Arabidopsis thaliana Protein-tyrosine-phosphatase PTP1 (PTP1) [O82656]

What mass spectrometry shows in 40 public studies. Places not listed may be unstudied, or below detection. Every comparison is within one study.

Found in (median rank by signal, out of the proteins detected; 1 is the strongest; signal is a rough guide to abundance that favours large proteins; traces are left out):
• cell suspension culture; #880 of 4800 (1 study)
• leaf epidermis (Arabidopsis thaliana with Fusarium graminearum); #1300 of 3600 (1 study)
• cultured cells; #1400 of 3500 (3 studies, 1300 to 1800)
• leaf epidermis; #1400 of 3700 (1 study)
• root; #1800 of 5700 (6 studies, 1100 to 2100)
• whole plant; #1800 of 4600 (4 studies, 1700 to 2800)
• seedling; #1800 of 4700 (13 studies, middle half 1500 to 2100)
• shoot; #2000 of 4400 (5 studies, 1500 to 2700)
• mature pollen; #2100 of 3700 (1 study)
• rosette; #2200 of 3800 (3 studies, 1700 to 3500)
• leaf; #2000 of 3200 (5 studies, 1400 to 2500)
• seed; #4000 of 7800 (1 study)

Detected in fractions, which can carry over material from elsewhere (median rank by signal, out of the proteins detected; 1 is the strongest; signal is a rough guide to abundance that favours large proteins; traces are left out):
• cell suspension culture, soluble fraction; #340 of 6000 (1 study)
• cultured cells, clathrin-coated vesicles; #790 of 3400 (1 study)

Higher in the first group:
• Arabidopsis thaliana Col-0 plants | nitrogen starvation vs control with nitrogen | 1.5-fold (n=4)
• Arabidopsis thaliana plants | nitrogen starvation vs control with nitrogen, in atg5 knockout | 1.8-fold (n=4)
• Arabidopsis thaliana plants | nitrogen starvation vs control with nitrogen, in atg7 knockout | 1.7-fold (n=4)
• Arabidopsis thaliana plants | nitrogen starvation vs control with nitrogen, in atg8 nine-gene mutant | 1.7-fold (n=4)